Trypanosoma brucei Tb927.1.2600 pumilio/PUF RNA binding protein 9

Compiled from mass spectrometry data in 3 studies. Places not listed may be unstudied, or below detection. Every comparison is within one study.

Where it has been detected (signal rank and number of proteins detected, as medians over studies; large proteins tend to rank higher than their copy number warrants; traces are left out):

  bloodstream form: rank 2000 of 3900 (1 study)
  bloodstream-form parasites (Trypanosoma brucei brucei with Mus musculus): rank 2500 of 5300 (1 study)

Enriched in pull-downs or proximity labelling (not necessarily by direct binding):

  anti-tag immunoprecipitates from sonicated digitonin-enriched organelles of Trypanosoma brucei procyclic cells | KAP68 pull-down vs wild-type control pull-down | 3.4x (n=4, technical repeats)